Title: adh, Alcohol dehydrogenase (NADP+) protein in Rhizobium favelukesii

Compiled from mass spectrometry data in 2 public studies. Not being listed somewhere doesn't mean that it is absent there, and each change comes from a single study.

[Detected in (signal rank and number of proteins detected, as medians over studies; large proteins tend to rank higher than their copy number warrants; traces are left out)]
cultured cells	rank 390 of 3300 (1 study)

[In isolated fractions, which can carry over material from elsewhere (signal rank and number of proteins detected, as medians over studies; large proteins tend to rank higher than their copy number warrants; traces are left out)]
cultured cells, cytosol	rank 290 of 1800 (1 study)
cultured cells, culture medium	rank 300 of 1000 (1 study)

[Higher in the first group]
acid stress (pH 4.6) vs neutral pH 7 [cytosolic protein fraction of Rhizobium favelukesii LPU83 cultures]: 4x (n=3)